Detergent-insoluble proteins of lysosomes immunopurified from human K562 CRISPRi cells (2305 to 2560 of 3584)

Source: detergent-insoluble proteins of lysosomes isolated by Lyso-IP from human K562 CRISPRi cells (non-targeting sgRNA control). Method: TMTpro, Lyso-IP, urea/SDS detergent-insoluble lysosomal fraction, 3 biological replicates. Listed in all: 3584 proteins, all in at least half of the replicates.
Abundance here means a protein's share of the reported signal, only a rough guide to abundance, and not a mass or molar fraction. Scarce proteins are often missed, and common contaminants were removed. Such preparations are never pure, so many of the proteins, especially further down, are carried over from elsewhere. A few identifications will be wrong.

MRPS14 Small ribosomal subunit protein uS14m	39 ppm, usual location: mitochondrion
LSG1 Large subunit GTPase 1 homolog	39 ppm, usual location: cytoplasm and endoplasmic reticulum
OTUD3 OTU domain-containing protein 3	39 ppm, usual location: cytoplasm and nucleus
CPEB4 Cytoplasmic polyadenylation element-binding protein 4	39 ppm, usual location: cytoplasm and cell projection
CUL3 Cullin-3	39 ppm, usual location: nucleus and Golgi
UMPS Uridine 5'-monophosphate synthase	39 ppm
FAM234A Protein FAM234A	39 ppm, usual location: membrane
FAT1 Protocadherin Fat 1	39 ppm, usual location: cell membrane and nucleus
MARK2 Serine/threonine-protein kinase MARK2	39 ppm, usual location: cell membrane and cytoplasm
PSMB5 Proteasome subunit beta type-5	39 ppm, usual location: cytoplasm and nucleus
MTMR4 Phosphatidylinositol-3,5-bisphosphate 3-phosphatase MTMR4	39 ppm, usual location: early endosome membrane and recycling endosome membrane
MARK1 Serine/threonine-protein kinase MARK1	39 ppm, usual location: cell membrane and cytoplasm
RAE1 mRNA export factor RAE1	39 ppm, usual location: cytoplasm and nucleus
DHCR7 7-dehydrocholesterol reductase	39 ppm, usual location: endoplasmic reticulum
TWF1 Twinfilin-1	39 ppm, usual location: cytoplasm and cytoskeleton
CKS1B Cyclin-dependent kinases regulatory subunit 1	39 ppm
MRPS30 Large ribosomal subunit protein mL65	39 ppm, detected in 2 of 3, usual location: mitochondrion
LRRC8C Volume-regulated anion channel subunit LRRC8C	39 ppm, usual location: cell membrane and endoplasmic reticulum
CHD3 Chromodomain-helicase-DNA-binding protein 3	39 ppm, usual location: nucleus and pml body
NDUFS4 NADH dehydrogenase [ubiquinone] iron-sulfur protein 4, mitochondrial	39 ppm, usual location: mitochondrion
GNA11 Guanine nucleotide-binding protein subunit alpha-11	38 ppm, usual location: cell membrane and cytoplasm
ZNF121 Zinc finger protein 121	38 ppm, detected in 2 of 3, usual location: nucleus
RNASEH2A Ribonuclease H2 subunit A	38 ppm, usual location: nucleus
PTGS1 Prostaglandin G/H synthase 1	38 ppm, usual location: microsome membrane and endoplasmic reticulum
POMGNT1 Protein O-linked-mannose beta-1,2-N-acetylglucosaminyltransferase 1	38 ppm, usual location: Golgi
TXNRD1 Thioredoxin reductase 1, cytoplasmic	38 ppm, usual location: cytoplasm and nucleus
PGAM1 Phosphoglycerate mutase 1	38 ppm
KDM2A Lysine-specific demethylase 2A	38 ppm, usual location: nucleus and nucleoplasm
GLS Glutaminase kidney isoform, mitochondrial	38 ppm, usual location: mitochondrion and cytoplasm
CYSTM1 Cysteine-rich and transmembrane domain-containing protein 1	38 ppm, usual location: membrane
TMED9 Transmembrane emp24 domain-containing protein 9	38 ppm, usual location: endoplasmic reticulum and Golgi
DPM1 Dolichol-phosphate mannosyltransferase subunit 1	38 ppm, usual location: endoplasmic reticulum
TRAPPC5 Trafficking protein particle complex subunit 5	38 ppm, usual location: Golgi and endoplasmic reticulum
ACAA2 3-ketoacyl-CoA thiolase, mitochondrial	38 ppm, usual location: mitochondrion
SLC44A2 Choline transporter-like protein 2	38 ppm, usual location: cell membrane and mitochondrion
HGH1 Protein HGH1 homolog	38 ppm
UBXN4 UBX domain-containing protein 4	38 ppm, usual location: endoplasmic reticulum and nucleus
RAP1GDS1 Rap1 GTPase-GDP dissociation stimulator 1	38 ppm, usual location: cytoplasm and cytosol
KCNN4 Intermediate conductance calcium-activated potassium channel protein 4	38 ppm, usual location: cell membrane and cell projection
BRCC3 Lys-63-specific deubiquitinase BRCC36	38 ppm, usual location: nucleus and cytoplasm
MITD1 MIT domain-containing protein 1	38 ppm, usual location: late endosome membrane and midbody
SLC7A2 Cationic amino acid transporter 2	38 ppm, detected in 2 of 3, usual location: cell membrane
AGPAT1 1-acyl-sn-glycerol-3-phosphate acyltransferase alpha	38 ppm, usual location: endoplasmic reticulum
STON2 Stonin-2	38 ppm, usual location: cytoplasm and membrane
KNOP1 Lysine-rich nucleolar protein 1	37 ppm, detected in 2 of 3, usual location: nucleus and nucleolus
PRPF31 U4/U6 small nuclear ribonucleoprotein Prp31	37 ppm, usual location: nucleus and cajal body
NUDCD1 NudC domain-containing protein 1	37 ppm, usual location: cytoplasm and nucleus
DDB1 DNA damage-binding protein 1	37 ppm, usual location: cytoplasm and nucleus
HMGN1 Non-histone chromosomal protein HMG-14	37 ppm, usual location: nucleus and cytoplasm
KIF16B Kinesin-like protein KIF16B	37 ppm, usual location: cytoplasm and cytoskeleton
FBXL6 F-box/LRR-repeat protein 6	37 ppm
CTH Cystathionine gamma-lyase	37 ppm, usual location: cytoplasm
DDX6 Probable ATP-dependent RNA helicase DDX6	37 ppm, usual location: cytoplasm and p-body
IL6ST Interleukin-6 receptor subunit beta	37 ppm, usual location: cell membrane and secreted
REEP3 Receptor expression-enhancing protein 3	37 ppm, usual location: endoplasmic reticulum
BORCS7 BLOC-1-related complex subunit 7	37 ppm, detected in 2 of 3, usual location: lysosome
RPS16 Small ribosomal subunit protein uS9	37 ppm, usual location: cytoplasm and nucleus
SLC7A1 High affinity cationic amino acid transporter 1	37 ppm, usual location: cell membrane
VTI1A Vesicle transport through interaction with t-SNAREs homolog 1A	37 ppm, usual location: cytoplasmic vesicle and Golgi
HMGB1 High mobility group protein B1	37 ppm, usual location: nucleus and chromosome
MGAT4B Alpha-1,3-mannosyl-glycoprotein 4-beta-N-acetylglucosaminyltransferase B	37 ppm, usual location: Golgi
AMPD2 AMP deaminase 2	37 ppm
NIPA2 Magnesium transporter NIPA2	37 ppm, usual location: cell membrane and early endosome
TPX2 Targeting protein for Xklp2	37 ppm, usual location: nucleus and cytoplasm
TMEM63B Mechanosensitive cation channel TMEM63B	37 ppm, usual location: cell membrane and endoplasmic reticulum
LUC7L2 Putative RNA-binding protein Luc7-like 2	37 ppm, usual location: nucleus and nucleoplasm
CDC27 Cell division cycle protein 27 homolog	37 ppm, usual location: nucleus and cytoplasm
ICAM2 Intercellular adhesion molecule 2	36 ppm, detected in 2 of 3, usual location: membrane and cell projection
PSEN2 Presenilin-2	36 ppm, detected in 2 of 3, usual location: endoplasmic reticulum and Golgi
VPS28 Vacuolar protein sorting-associated protein 28 homolog	36 ppm, usual location: cell membrane and late endosome membrane
TXLNG Gamma-taxilin	36 ppm, usual location: nucleus and cytoplasm
EPCAM Epithelial cell adhesion molecule	36 ppm, usual location: lateral cell membrane and cell junction
RABAC1 Prenylated Rab acceptor protein 1	36 ppm, usual location: cell membrane and cytoplasm
NECTIN2 Nectin-2	36 ppm, usual location: cell membrane
DMXL1 DmX-like protein 1	36 ppm
PAQR3 Progestin and adipoQ receptor family member 3	36 ppm, usual location: Golgi
TRAPPC4 Trafficking protein particle complex subunit 4	36 ppm, usual location: postsynaptic cell membrane and Golgi
CAST Calpastatin	36 ppm
CSNK2B Casein kinase II subunit beta	36 ppm, usual location: nucleus
TTC19 Tetratricopeptide repeat protein 19, mitochondrial	36 ppm, usual location: mitochondrion
TMEM63A Mechanosensitive cation channel TMEM63A	36 ppm, usual location: lysosome and early endosome membrane
GSS Glutathione synthetase	36 ppm
RAB33B Ras-related protein Rab-33B	36 ppm, detected in 2 of 3, usual location: Golgi and preautophagosomal structure membrane
TGOLN2 Trans-Golgi network integral membrane protein 2	36 ppm, usual location: cell membrane and Golgi
ASH2L Set1/Ash2 histone methyltransferase complex subunit ASH2	36 ppm, usual location: nucleus
NCK2 Cytoplasmic protein NCK2	36 ppm, usual location: cytoplasm and endoplasmic reticulum
LMAN2L VIP36-like protein	36 ppm, detected in 2 of 3, usual location: endoplasmic reticulum and Golgi
ECI1 Enoyl-CoA delta isomerase 1, mitochondrial	36 ppm, usual location: mitochondrion
DFFA DNA fragmentation factor subunit alpha	35 ppm, usual location: cytoplasm
NIBAN2 Protein Niban 2	35 ppm, usual location: cytoplasm and cytosol
LYZ Lysozyme C	35 ppm, usual location: secreted
U2SURP U2 snRNP-associated SURP motif-containing protein	35 ppm, usual location: nucleus
BLZF1 Golgin-45	35 ppm, usual location: Golgi and nucleus
DNPH1 5-hydroxymethyl-dUMP N-hydrolase	35 ppm, detected in 2 of 3, usual location: cytoplasm and nucleus
RAB22A Ras-related protein Rab-22A	35 ppm, usual location: endosome membrane and cell membrane
KCNK5 Potassium channel subfamily K member 5	35 ppm, usual location: membrane
MCFD2 Multiple coagulation factor deficiency protein 2	35 ppm, usual location: endoplasmic reticulum and Golgi
NDUFAF2 NADH dehydrogenase [ubiquinone] 1 alpha subcomplex assembly factor 2	35 ppm, usual location: mitochondrion
TRAFD1 TRAF-type zinc finger domain-containing protein 1	35 ppm
EMP3 Epithelial membrane protein 3	35 ppm, usual location: membrane
FMNL3 Formin-like protein 3	35 ppm, usual location: cytoplasm and cell membrane
ANO6 Anoctamin-6	35 ppm, usual location: cell membrane
AK3 GTP:AMP phosphotransferase AK3, mitochondrial	35 ppm, usual location: mitochondrion
GALNT6 Polypeptide N-acetylgalactosaminyltransferase 6	35 ppm, usual location: Golgi
SLC25A24 Mitochondrial adenyl nucleotide antiporter SLC25A24	35 ppm, usual location: mitochondrion
CCDC86 Coiled-coil domain-containing protein 86	35 ppm, detected in 2 of 3, usual location: nucleus and chromosome
DDX4 Probable ATP-dependent RNA helicase DDX4	35 ppm, detected in 2 of 3, usual location: cytoplasm and perinuclear region
PKMYT1 Membrane-associated tyrosine- and threonine-specific cdc2-inhibitory kinase	35 ppm, usual location: endoplasmic reticulum and Golgi
OSBPL6 Oxysterol-binding protein-related protein 6	34 ppm, usual location: cytoplasm and cytosol
HEMGN Hemogen	34 ppm, usual location: nucleus
CCDC77 Coiled-coil domain-containing protein 77	34 ppm
KCNH7 Voltage-gated inwardly rectifying potassium channel KCNH7	34 ppm, usual location: cell membrane
NDUFB10 NADH dehydrogenase [ubiquinone] 1 beta subcomplex subunit 10	34 ppm, usual location: mitochondrion
NUF2 Kinetochore protein Nuf2	34 ppm, usual location: nucleus and chromosome
MTCH2 Mitochondrial carrier homolog 2	34 ppm, usual location: mitochondrion
LAS1L Ribosomal biogenesis protein LAS1L	34 ppm, usual location: nucleus and nucleolus
XPO7 Exportin-7	34 ppm, usual location: cytoplasm and nucleus
NDFIP2 NEDD4 family-interacting protein 2	34 ppm, usual location: endosome membrane and Golgi
COPS8 COP9 signalosome complex subunit 8	34 ppm, usual location: cytoplasm and nucleus
CHIC1 Cysteine-rich hydrophobic domain-containing protein 1	34 ppm, usual location: cell membrane and cytoplasmic vesicle
DOCK2 Dedicator of cytokinesis protein 2	34 ppm, usual location: endomembrane system and cytoplasm
DNASE2 Deoxyribonuclease-2-alpha	34 ppm, detected in 2 of 3, usual location: lysosome
TMCO1 Calcium load-activated calcium channel	34 ppm, usual location: endoplasmic reticulum and Golgi
NARS2 Asparaginyl-tRNA synthetase	34 ppm, usual location: mitochondrion
SLC6A8 Sodium- and chloride-dependent creatine transporter 1	34 ppm, usual location: cell membrane and apical cell membrane
SNF8 Vacuolar-sorting protein SNF8	34 ppm, usual location: cytoplasm and endosome membrane
MESD LRP chaperone MESD	34 ppm, usual location: endoplasmic reticulum
ARFRP1 ADP-ribosylation factor-related protein 1	34 ppm, usual location: Golgi
FTSJ1 tRNA (cytidine(32)/guanosine(34)-2'-O)-methyltransferase	34 ppm, usual location: cytoplasm and nucleus
TESC Calcineurin B homologous protein 3	34 ppm, usual location: nucleus and cytoplasm
C19orf53 Leydig cell tumor 10 kDa protein homolog	34 ppm
NUMB Protein numb homolog	34 ppm, usual location: cell membrane and endosome membrane
ZDHHC17 Palmitoyltransferase ZDHHC17	34 ppm, usual location: Golgi and cytoplasmic vesicle membrane
DSTN Destrin	34 ppm
MTX1 Metaxin-1	34 ppm, detected in 2 of 3, usual location: membrane and mitochondrion
LSM14A Protein LSM14 homolog A	33 ppm, usual location: cytoplasm and p-body
RPL23 Large ribosomal subunit protein uL14	33 ppm, usual location: cytoplasm
SLC31A1 High affinity copper uptake protein 1	33 ppm, detected in 2 of 3, usual location: cell membrane and early endosome membrane
NUS1 Dehydrodolichyl diphosphate synthase complex subunit NUS1	33 ppm, usual location: endoplasmic reticulum
ZPR1 Zinc finger protein ZPR1	33 ppm, usual location: nucleus and nucleolus
COX20 Cytochrome c oxidase assembly protein COX20, mitochondrial	33 ppm, usual location: mitochondrion
TMEM94 Transmembrane protein 94	33 ppm, usual location: endoplasmic reticulum
TTC27 Tetratricopeptide repeat protein 27	33 ppm
SPCS2 Signal peptidase complex subunit 2	33 ppm, usual location: endoplasmic reticulum
CNNM4 Metal transporter CNNM4	33 ppm, usual location: cell membrane
TMEM161A Transmembrane protein 161A	33 ppm, usual location: membrane
NDUFV2 NADH dehydrogenase [ubiquinone] flavoprotein 2, mitochondrial	33 ppm, usual location: mitochondrion
RALY RNA-binding protein Raly	33 ppm, usual location: nucleus
GPAA1 GPI-anchor transamidase component GPAA1	33 ppm, usual location: endoplasmic reticulum
PRPF6 Pre-mRNA-processing factor 6	33 ppm, usual location: nucleus and nucleoplasm
LRRC8E Volume-regulated anion channel subunit LRRC8E	33 ppm, usual location: cell membrane and endoplasmic reticulum
COPS7B COP9 signalosome complex subunit 7b	33 ppm, usual location: cytoplasm and nucleus
ALDH4A1 Delta-1-pyrroline-5-carboxylate dehydrogenase, mitochondrial	33 ppm, usual location: mitochondrion
SIAE Sialate O-acetylesterase	33 ppm, usual location: lysosome and cytoplasm
STK3 Serine/threonine-protein kinase 3	33 ppm, usual location: cytoplasm and nucleus
RAB23 Ras-related protein Rab-23	33 ppm, detected in 2 of 3, usual location: cell membrane and cytoplasm
HP1BP3 Heterochromatin protein 1-binding protein 3	33 ppm, usual location: nucleus and chromosome
PWP2 Periodic tryptophan protein 2 homolog	33 ppm, usual location: nucleus and nucleolus
BORCS5 BLOC-1-related complex subunit 5	33 ppm, detected in 2 of 3, usual location: lysosome
TBC1D10B TBC1 domain family member 10B	32 ppm, usual location: cytoplasm and cell membrane
DAD1 Dolichyl-diphosphooligosaccharide--protein glycosyltransferase subunit DAD1	32 ppm, detected in 2 of 3, usual location: endoplasmic reticulum
DDX47 Probable ATP-dependent RNA helicase DDX47	32 ppm, usual location: nucleus and nucleolus
TOR3A Torsin-3A	32 ppm, usual location: cytoplasm and endoplasmic reticulum
ARPC1B Actin-related protein 2/3 complex subunit 1B	32 ppm, usual location: cytoplasm and cytoskeleton
RTN3 Reticulon-3	32 ppm, usual location: endoplasmic reticulum and Golgi
METAP2 Methionine aminopeptidase 2	32 ppm, usual location: cytoplasm
ARHGAP17 Rho GTPase-activating protein 17	32 ppm, usual location: membrane and cytoplasm
CIRBP Cold-inducible RNA-binding protein	32 ppm, usual location: nucleus and nucleoplasm
PRPS2 Ribose-phosphate pyrophosphokinase 2	32 ppm
CYB5B Cytochrome b5 type B	32 ppm, usual location: mitochondrion
TMED2 Transmembrane emp24 domain-containing protein 2	32 ppm, usual location: cytoplasmic vesicle membrane and cytoplasmic vesicle
TTI1 TELO2-interacting protein 1 homolog	32 ppm, usual location: cytoplasm
TIPRL TIP41-like protein	32 ppm, usual location: cytoplasm
MSI2 RNA-binding protein Musashi homolog 2	32 ppm, usual location: cytoplasm
LIN7A Protein lin-7 homolog A	32 ppm, usual location: cell membrane and basolateral cell membrane
UPF3B Regulator of nonsense transcripts 3B	32 ppm, usual location: nucleus and cytoplasm
PTPRA Receptor-type tyrosine-protein phosphatase alpha	32 ppm, usual location: cell membrane and cell junction
GP1BB Platelet glycoprotein Ib beta chain	32 ppm, usual location: membrane
BMPR1A Bone morphogenetic protein receptor type-1A	32 ppm, usual location: cell membrane and cell surface
SIDT2 SID1 transmembrane family member 2	32 ppm, detected in 2 of 3, usual location: lysosome and cell membrane
UQCRFS1 Cytochrome b-c1 complex subunit Rieske, mitochondrial	31 ppm, usual location: mitochondrion
RCC1L RCC1-like G exchanging factor-like protein	31 ppm, usual location: mitochondrion
CBX3 Chromobox protein homolog 3	31 ppm, usual location: nucleus
SEC24A Protein transport protein Sec24A	31 ppm, usual location: cytoplasmic vesicle and copii-coated vesicle membrane
DCTN4 Dynactin subunit 4	31 ppm, usual location: cytoplasm and cytoskeleton
M6PR Cation-dependent mannose-6-phosphate receptor	31 ppm, usual location: lysosome
OXNAD1 Oxidoreductase NAD-binding domain-containing protein 1	31 ppm
MT-CO2 Cytochrome c oxidase subunit 2	31 ppm, usual location: mitochondrion
NDUFB7 NADH dehydrogenase [ubiquinone] 1 beta subcomplex subunit 7	31 ppm, usual location: mitochondrion
RAB30 Ras-related protein Rab-30	31 ppm, detected in 2 of 3, usual location: membrane and Golgi
EIF2D Eukaryotic translation initiation factor 2D	31 ppm, usual location: cytoplasm
CS Citrate synthase, mitochondrial	31 ppm, usual location: mitochondrion
SNAPIN SNARE-associated protein Snapin	31 ppm, usual location: membrane and cytoplasm
PLIN3 Perilipin-3	31 ppm, usual location: lipid droplet and endosome membrane
BRD9 Bromodomain-containing protein 9	31 ppm, usual location: nucleus
ITGAV Integrin alpha-V	31 ppm, usual location: cell membrane and cell junction
YARS2 Tyrosine--tRNA ligase, mitochondrial	31 ppm, usual location: mitochondrion
COPZ1 Coatomer subunit zeta-1	31 ppm, usual location: cytoplasm and Golgi
POLR1G DNA-directed RNA polymerase I subunit RPA34	31 ppm, usual location: nucleus and nucleolus
RAB1C Putative Ras-related protein Rab-1C	31 ppm, usual location: membrane and cytoplasm
TIMM50 Mitochondrial import inner membrane translocase subunit TIM50	30 ppm, detected in 2 of 3, usual location: mitochondrion and nucleus
GIGYF2 GRB10-interacting GYF protein 2	30 ppm
LRRC8B Volume-regulated anion channel subunit LRRC8B	30 ppm, usual location: cell membrane and endoplasmic reticulum
RPS28 Small ribosomal subunit protein eS28	30 ppm, usual location: cytoplasm and cytosol
NOL10 Nucleolar protein 10	30 ppm, usual location: nucleus and nucleolus
PIGK GPI-anchor transamidase	30 ppm, usual location: endoplasmic reticulum
ARGLU1 Arginine and glutamate-rich protein 1	30 ppm, usual location: nucleus and chromosome
CZIB CXXC motif containing zinc binding protein	30 ppm
MINPP1 Multiple inositol polyphosphate phosphatase 1	30 ppm, usual location: endoplasmic reticulum and secreted
DYNLRB1 Dynein light chain roadblock-type 1	30 ppm, usual location: cytoplasm and cytoskeleton
ATG4C Cysteine protease ATG4C	30 ppm, usual location: cytoplasm
SLC43A2 Large neutral amino acids transporter small subunit 4	30 ppm, usual location: cell membrane and basolateral cell membrane
LZTR1 Leucine-zipper-like transcriptional regulator 1	30 ppm, usual location: endomembrane system and recycling endosome
GLRX5 Glutaredoxin-related protein 5, mitochondrial	30 ppm, detected in 2 of 3, usual location: mitochondrion
ICA1 Islet cell autoantigen 1	30 ppm, usual location: cytoplasm and cytosol
UFD1 Ubiquitin recognition factor in ER-associated degradation protein 1	30 ppm, usual location: nucleus and cytoplasm
SEC23A Protein transport protein Sec23A	30 ppm, usual location: cytoplasmic vesicle and copii-coated vesicle membrane
USP48 Ubiquitin carboxyl-terminal hydrolase 48	30 ppm, usual location: cytoplasm and nucleus
HPCA Neuron-specific calcium-binding protein hippocalcin	30 ppm, usual location: cytoplasm and cytosol
COG4 Conserved oligomeric Golgi complex subunit 4	30 ppm, usual location: cytoplasm and cytosol
LEPROT Leptin receptor gene-related protein	30 ppm, usual location: Golgi and endosome membrane
MBTPS1 Membrane-bound transcription factor site-1 protease	30 ppm, usual location: endoplasmic reticulum and Golgi
SART3 Spliceosome associated factor 3, U4/U6 recycling protein	29 ppm, usual location: nucleus and nucleoplasm
TFPI Tissue factor pathway inhibitor	29 ppm, usual location: secreted and microsome membrane
ZNF207 BUB3-interacting and GLEBS motif-containing protein ZNF207	29 ppm, usual location: nucleus and chromosome
EIF2B1 Translation initiation factor eIF2B subunit alpha	29 ppm, usual location: cytoplasm and cytosol
GLOD4 Glyoxalase domain-containing protein 4	29 ppm, usual location: mitochondrion
RCN2 Reticulocalbin-2	29 ppm, usual location: endoplasmic reticulum
MRPL19 Large ribosomal subunit protein bL19m	29 ppm, usual location: mitochondrion
VOPP1 WW domain binding protein VOPP1	29 ppm, usual location: cytoplasmic vesicle membrane and late endosome membrane
SLC30A9 Proton-coupled zinc antiporter SLC30A9, mitochondrial	29 ppm, usual location: mitochondrion and nucleus
TMEM50A Transmembrane protein 50A	29 ppm, usual location: membrane
CAPNS1 Calpain small subunit 1	29 ppm, usual location: cytoplasm and cell membrane
RP9 Retinitis pigmentosa 9 protein	29 ppm, usual location: nucleus
MICB MHC class I polypeptide-related sequence B	29 ppm, usual location: cell membrane
TXNDC9 Thioredoxin domain-containing protein 9	29 ppm, usual location: cytoplasm and nucleus
ZFPL1 Zinc finger protein-like 1	29 ppm, usual location: Golgi
FAR1 Fatty acyl-CoA reductase 1	29 ppm, usual location: peroxisome
NAPB Beta-soluble NSF attachment protein	29 ppm, detected in 2 of 3, usual location: membrane
FLVCR1 Choline/ethanolamine transporter FLVCR1	29 ppm, usual location: cell membrane and mitochondrion
EPHB3 Ephrin type-B receptor 3	29 ppm, usual location: cell membrane and cell projection
MRPL15 Large ribosomal subunit protein uL15m	29 ppm, usual location: mitochondrion
PUM1 Pumilio homolog 1	29 ppm, usual location: cytoplasm and p-body
LIG3 DNA ligase 3	29 ppm, detected in 2 of 3, usual location: mitochondrion and nucleus
ABHD17B Alpha/beta hydrolase domain-containing protein 17B	29 ppm, usual location: cell membrane and recycling endosome membrane
RABGGTA Geranylgeranyl transferase type-2 subunit alpha	28 ppm
PPP1CB Serine/threonine-protein phosphatase PP1-beta catalytic subunit	28 ppm, usual location: cytoplasm and nucleus
RGS19 Regulator of G-protein signaling 19	28 ppm, usual location: membrane
PKN2 Serine/threonine-protein kinase N2	28 ppm, usual location: cytoplasm and nucleus
CEP43 Centrosomal protein 43	28 ppm, detected in 2 of 3, usual location: cytoplasm and cytoskeleton
HIBADH 3-hydroxyisobutyrate dehydrogenase, mitochondrial	28 ppm, usual location: mitochondrion
MFSD5 Molybdate-anion transporter	28 ppm, usual location: cell membrane
VMA22 Vacuolar ATPase assembly protein VMA22	28 ppm, usual location: endosome and lysosome
SMU1 WD40 repeat-containing protein SMU1	28 ppm, usual location: cytoplasm and nucleus
CCDC137 Coiled-coil domain-containing protein 137	28 ppm, detected in 2 of 3, usual location: chromosome
UBTF Nucleolar transcription factor 1	28 ppm, usual location: nucleus and nucleolus